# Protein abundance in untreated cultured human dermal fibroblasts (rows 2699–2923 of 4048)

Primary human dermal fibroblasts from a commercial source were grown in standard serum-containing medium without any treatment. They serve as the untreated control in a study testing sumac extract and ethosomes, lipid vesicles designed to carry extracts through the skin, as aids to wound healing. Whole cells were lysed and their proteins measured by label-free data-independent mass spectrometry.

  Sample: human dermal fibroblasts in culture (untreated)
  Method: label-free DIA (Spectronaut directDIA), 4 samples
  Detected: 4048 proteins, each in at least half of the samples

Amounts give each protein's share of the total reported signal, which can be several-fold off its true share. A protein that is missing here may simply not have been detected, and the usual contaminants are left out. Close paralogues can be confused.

gene_name,protein_name,abundance (ppm),found_in
VAMP5,Vesicle-associated membrane protein 5,26,4/4
DIAPH2,Protein diaphanous homolog 2,26,4/4
EPG5,Ectopic P granules protein 5 homolog,26,4/4
BSDC1,BSD domain-containing protein 1,26,4/4
CLPTM1,Putative lipid scramblase CLPTM1,26,4/4
CSNK2A2,Casein kinase II subunit alpha',26,4/4
PIH1D1,PIH1 domain-containing protein 1,25,4/4
LAMB1,Laminin subunit beta-1,25,4/4
RAB34,Ras-related protein Rab-34,25,4/4
HSPB2,Heat shock protein beta-2,25,4/4
VPS13C,Intermembrane lipid transfer protein VPS13C,25,4/4
RBM22,Pre-mRNA-splicing factor RBM22,25,4/4
SLC12A4,Solute carrier family 12 member 4,25,4/4
TMED1,Transmembrane emp24 domain-containing protein 1,25,4/4
NAGA,Alpha-N-acetylgalactosaminidase,25,4/4
PIK3R2,Phosphatidylinositol 3-kinase regulatory subunit beta,25,4/4
TMBIM1,Protein lifeguard 3,25,4/4
ZW10,Centromere/kinetochore protein zw10 homolog,25,4/4
DNAJC5,DnaJ homolog subfamily C member 5,25,4/4
OSGEP,tRNA N6-adenosine threonylcarbamoyltransferase,25,4/4
EXOC4,Exocyst complex component 4,25,4/4
MAFF,Transcription factor MafF,25,4/4
LCLAT1,Lysocardiolipin acyltransferase 1,25,4/4
IFIT2,Interferon-induced protein with tetratricopeptide repeats 2,25,4/4
TMA16,Translation machinery-associated protein 16,25,4/4
KIAA1217,Sickle tail protein homolog,25,4/4
KIRREL1,Kin of IRRE-like protein 1,25,4/4
TXNDC9,Thioredoxin domain-containing protein 9,25,4/4
PSMA6,Proteasome subunit alpha type-6,25,4/4
AVEN,Cell death regulator Aven,25,4/4
PIR,Pirin,25,4/4
DENND4C,DENN domain-containing protein 4C,25,4/4
MTCL1,Microtubule cross-linking factor 1,25,4/4
DIS3,Exosome complex exonuclease RRP44,25,4/4
MCM2,DNA replication licensing factor MCM2,25,4/4
GMPS,GMP synthase [glutamine-hydrolyzing],25,4/4
RABGAP1,Rab GTPase-activating protein 1,25,4/4
EIF1B,Eukaryotic translation initiation factor 1b,25,4/4
GNAS,Guanine nucleotide-binding protein G(s) subunit alpha isoforms short,25,4/4
TRAM1,Translocating chain-associated membrane protein 1,25,4/4
ARPC1A,Actin-related protein 2/3 complex subunit 1A,25,4/4
THOP1,Thimet oligopeptidase,25,4/4
BRK1,Protein BRICK1,25,4/4
SKIC3,Superkiller complex protein 3,25,4/4
RMDN3,Regulator of microtubule dynamics protein 3,25,4/4
DPYD,Dihydropyrimidine dehydrogenase [NADP(+)],25,4/4
AUP1,Lipid droplet-regulating VLDL assembly factor AUP1,25,4/4
YIPF4,Protein YIPF4,25,4/4
FOSL1,Fos-related antigen 1,25,4/4
PPIP5K2,Inositol hexakisphosphate and diphosphoinositol-pentakisphosphate kinase 2,25,4/4
NTMT1,N-terminal Xaa-Pro-Lys N-methyltransferase 1,25,4/4
GLB1,Beta-galactosidase,25,4/4
LMOD1,Leiomodin-1,25,4/4
CNOT3,CCR4-NOT transcription complex subunit 3,25,4/4
SFSWAP,"Splicing factor, suppressor of white-apricot homolog",25,4/4
PPP3R1,Calcineurin subunit B type 1,25,4/4
HCCS,Holocytochrome c-type synthase,25,4/4
VDAC3,Non-selective voltage-gated ion channel VDAC3,24,4/4
DIDO1,Death-inducer obliterator 1,24,4/4
TRIP12,E3 ubiquitin-protein ligase TRIP12,24,4/4
RPL7L1,Ribosomal protein uL30-like,24,4/4
SEPTIN8,Septin-8,24,4/4
WIPF2,WAS/WASL-interacting protein family member 2,24,4/4
NTPCR,Cancer-related nucleoside-triphosphatase,24,4/4
NIPSNAP3A,Protein NipSnap homolog 3A,24,4/4
ANKHD1,Ankyrin repeat and KH domain-containing protein 1,24,4/4
STX5,Syntaxin-5,24,4/4
CARMIL1,F-actin-uncapping protein LRRC16A,24,4/4
TPMT,Thiopurine S-methyltransferase,24,4/4
MAP1S,Microtubule-associated protein 1S,24,4/4
ARHGAP12,Rho GTPase-activating protein 12,24,4/4
SF3B5,Splicing factor 3B subunit 5,24,4/4
NT5C,"5'(3')-deoxyribonucleotidase, cytosolic type",24,4/4
TAP1,Antigen peptide transporter 1,24,4/4
CUX1,Homeobox protein cut-like 1,24,4/4
SNTB1,Beta-1-syntrophin,24,4/4
RNF40,E3 ubiquitin-protein ligase BRE1B,24,4/4
TMEM126A,Transmembrane protein 126A,24,4/4
PTK2,Focal adhesion kinase 1,24,4/4
CNOT9,CCR4-NOT transcription complex subunit 9,24,4/4
ABI2,Abl interactor 2,24,4/4
NT5C3A,Cytosolic 5'-nucleotidase 3A,24,4/4
P4HTM,Transmembrane prolyl 4-hydroxylase,24,4/4
TRADD,Tumor necrosis factor receptor type 1-associated DEATH domain protein,24,4/4
DCAF6,DDB1- and CUL4-associated factor 6,24,4/4
MAP1LC3A,Microtubule-associated protein 1 light chain 3 alpha,24,4/4
PSMD12,26S proteasome non-ATPase regulatory subunit 12,24,4/4
BICC1,Protein bicaudal C homolog 1,24,4/4
SCO1,"Protein SCO1 homolog, mitochondrial",24,4/4
ZC3H13,Zinc finger CCCH domain-containing protein 13,24,4/4
PIN4,Peptidyl-prolyl cis-trans isomerase NIMA-interacting 4,24,4/4
TRAPPC3,Trafficking protein particle complex subunit 3,24,4/4
TTC9C,Tetratricopeptide repeat protein 9C,24,4/4
PDP1,"[Pyruvate dehydrogenase [acetyl-transferring]]-phosphatase 1, mitochondrial",24,4/4
ARGLU1,Arginine and glutamate-rich protein 1,24,4/4
CREBBP,CREB-binding protein,24,4/4
SEC61A1,Protein transport protein Sec61 subunit alpha isoform 1,24,4/4
LSM2,U6 snRNA-associated Sm-like protein LSm2,24,4/4
AMPH,Amphiphysin,24,4/4
SIL1,Nucleotide exchange factor SIL1,24,4/4
SETD3,Actin-histidine N-methyltransferase,24,4/4
TRIM32,E3 ubiquitin-protein ligase TRIM32,24,4/4
PPME1,Protein phosphatase methylesterase 1,24,4/4
EBNA1BP2,Probable rRNA-processing protein EBP2,23,4/4
CASP1,Caspase-1,23,4/4
SYNM,Synemin,23,4/4
USP9X,Ubiquitin carboxyl-terminal hydrolase 9X,23,4/4
RBBP9,Serine hydrolase RBBP9,23,4/4
UBE2H,Ubiquitin-conjugating enzyme E2 H,23,4/4
COA6,Cytochrome c oxidase assembly factor 6 homolog,23,4/4
HYCC1,Hyccin,23,4/4
GSTT2/GSTT2B,Glutathione S-transferase theta-2,23,4/4
CDC123,Translation initiation factor eIF2 assembly protein,23,4/4
PDS5B,Sister chromatid cohesion protein PDS5 homolog B,23,4/4
TAF4,Transcription initiation factor TFIID subunit 4,23,4/4
COMMD2,COMM domain-containing protein 2,23,4/4
MRPL45,Large ribosomal subunit protein mL45,23,4/4
FGFR1,Fibroblast growth factor receptor 1,23,4/4
OGT,UDP-N-acetylglucosamine--peptide N-acetylglucosaminyltransferase 110 kDa subunit,23,4/4
IRF2BP2,Interferon regulatory factor 2-binding protein 2,23,4/4
CDS2,Phosphatidate cytidylyltransferase 2,23,4/4
PVR,Poliovirus receptor,23,4/4
ANO6,Anoctamin-6,23,4/4
PDGFRA,Platelet-derived growth factor receptor alpha,23,4/4
CPT1A,"Carnitine O-palmitoyltransferase 1, liver isoform",23,4/4
PAIP1,Polyadenylate-binding protein-interacting protein 1,23,4/4
CAV2,Caveolin-2,23,4/4
TSNAX,Translin-associated protein X,23,4/4
MED22,Mediator of RNA polymerase II transcription subunit 22,23,4/4
DHRS4,Dehydrogenase/reductase SDR family member 4,23,4/4
PDE12,"2',5'-phosphodiesterase 12",23,4/4
NCOA4,Nuclear receptor coactivator 4,23,4/4
NIFK,MKI67 FHA domain-interacting nucleolar phosphoprotein,23,4/4
STIM1,Stromal interaction molecule 1,23,4/4
PRPF8,Pre-mRNA-processing-splicing factor 8,23,4/4
INTS3,Integrator complex subunit 3,23,4/4
ELP1,Elongator complex protein 1,23,4/4
HAX1,HCLS1-associated protein X-1,23,4/4
MRPS18B,Small ribosomal subunit protein mS40,23,4/4
BIN1,Myc box-dependent-interacting protein 1,23,4/4
DRAP1,Dr1-associated corepressor,23,4/4
C1orf52,UPF0690 protein C1orf52,23,4/4
ELF1,ETS-related transcription factor Elf-1,23,4/4
UFD1,Ubiquitin recognition factor in ER-associated degradation protein 1,23,4/4
FXN,"Frataxin, mitochondrial",23,4/4
SLC25A13,"Electrogenic aspartate/glutamate antiporter SLC25A13, mitochondrial",23,4/4
RIDA,2-iminobutanoate/2-iminopropanoate deaminase,23,4/4
MALT1,Mucosa-associated lymphoid tissue lymphoma translocation protein 1,23,4/4
EIF3M,Eukaryotic translation initiation factor 3 subunit M,23,4/4
RPN2,Dolichyl-diphosphooligosaccharide--protein glycosyltransferase subunit 2,23,4/4
VPS36,Vacuolar protein-sorting-associated protein 36,23,4/4
CHTOP,Chromatin target of PRMT1 protein,23,4/4
ZFP36L2,mRNA decay activator protein ZFP36L2,22,4/4
RBM12,RNA-binding protein 12,22,4/4
DNAJC13,DnaJ homolog subfamily C member 13,22,4/4
ADAM10,Disintegrin and metalloproteinase domain-containing protein 10,22,4/4
TBC1D15,TBC1 domain family member 15,22,4/4
PSMF1,Proteasome inhibitor PI31 subunit,22,4/4
ZC3HC1,Zinc finger C3HC-type protein 1,22,4/4
PIK3R4,Phosphoinositide 3-kinase regulatory subunit 4,22,4/4
ARL6IP1,ADP-ribosylation factor-like protein 6-interacting protein 1,22,4/4
COMMD10,COMM domain-containing protein 10,22,4/4
CEBPD,CCAAT/enhancer-binding protein delta,22,4/4
CARS2,"Probable cysteine--tRNA ligase, mitochondrial",22,4/4
MICAL3,[F-actin]-monooxygenase MICAL3,22,4/4
GOLGA5,Golgin subfamily A member 5,22,4/4
FDX2,"Ferredoxin-2, mitochondrial",22,4/4
ZMPSTE24,CAAX prenyl protease 1 homolog,22,4/4
WASF3,Actin-binding protein WASF3,22,4/4
MRRF,"Ribosome-recycling factor, mitochondrial",22,4/4
PDCD6,Programmed cell death protein 6,22,4/4
CTNNBL1,Beta-catenin-like protein 1,22,4/4
TSC2,Tuberin,22,4/4
TTYH3,Protein tweety homolog 3,22,4/4
FYTTD1,UAP56-interacting factor,22,4/4
KIAA1191,Putative monooxygenase p33MONOX,22,4/4
NFKB1,Nuclear factor NF-kappa-B p105 subunit,22,4/4
ZC3H18,Zinc finger CCCH domain-containing protein 18,22,4/4
BET1L,BET1-like protein,22,4/4
RETREG3,Reticulophagy regulator 3,22,4/4
FDFT1,Squalene synthase,22,3/4
BCL2L1,Bcl-2-like protein 1,22,4/4
ITGA8,Integrin alpha-8,22,4/4
MCM5,DNA replication licensing factor MCM5,22,4/4
PRCC,Proline-rich protein PRCC,22,4/4
PPM1A,Protein phosphatase 1A,22,4/4
CTR9,RNA polymerase-associated protein CTR9 homolog,22,4/4
RRM2B,Ribonucleoside-diphosphate reductase subunit M2 B,22,4/4
SYNE1,Nesprin-1,22,4/4
RAMAC,RNA guanine-N7 methyltransferase activating subunit,22,4/4
SCYL2,SCY1-like protein 2,22,4/4
CSNK2B,Casein kinase II subunit beta,22,4/4
ASL,Argininosuccinate lyase,22,4/4
NDUFB7,NADH dehydrogenase [ubiquinone] 1 beta subcomplex subunit 7,22,4/4
ISLR,Immunoglobulin superfamily containing leucine-rich repeat protein,22,4/4
GNB4,Guanine nucleotide-binding protein subunit beta-4,22,4/4
CYRIB,CYFIP-related Rac1 interactor B,22,4/4
LTBR,Tumor necrosis factor receptor superfamily member 3,22,4/4
UBE2O,(E3-independent) E2 ubiquitin-conjugating enzyme,22,4/4
MECP2,Methyl-CpG-binding protein 2,22,4/4
ADPRS,ADP-ribosylhydrolase ARH3,22,4/4
SEPTIN6,Septin-6,21,4/4
MCEE,"Methylmalonyl-CoA epimerase, mitochondrial",21,4/4
PCOLCE,Procollagen C-endopeptidase enhancer 1,21,4/4
GEMIN6,Gem-associated protein 6,21,4/4
ENPP1,Ectonucleotide pyrophosphatase/phosphodiesterase family member 1,21,4/4
NUDCD1,NudC domain-containing protein 1,21,4/4
HIBCH,"3-hydroxyisobutyryl-CoA hydrolase, mitochondrial",21,4/4
RPL22L1,Ribosomal protein eL22-like,21,4/4
CBLB,E3 ubiquitin-protein ligase CBL-B,21,4/4
SEPTIN10,Septin-10,21,4/4
SDF2,Stromal cell-derived factor 2,21,4/4
HSPA4L,Heat shock 70 kDa protein 4L,21,4/4
GPD2,"Glycerol-3-phosphate dehydrogenase, mitochondrial",21,4/4
RAB3GAP1,Rab3 GTPase-activating protein catalytic subunit,21,4/4
CHAMP1,Chromosome alignment-maintaining phosphoprotein 1,21,4/4
AHCTF1,Protein ELYS,21,4/4
PIK3C3,Phosphatidylinositol 3-kinase catalytic subunit type 3,21,4/4
TFCP2,Alpha-globin transcription factor CP2,21,4/4
LHPP,Phospholysine phosphohistidine inorganic pyrophosphate phosphatase,21,4/4
CYB5B,Cytochrome b5 type B,21,4/4
GABARAPL2,Gamma-aminobutyric acid receptor-associated protein-like 2,21,4/4
PTPN1,Tyrosine-protein phosphatase non-receptor type 1,21,4/4
SRXN1,Sulfiredoxin-1,21,4/4
PAXX,Protein PAXX,21,4/4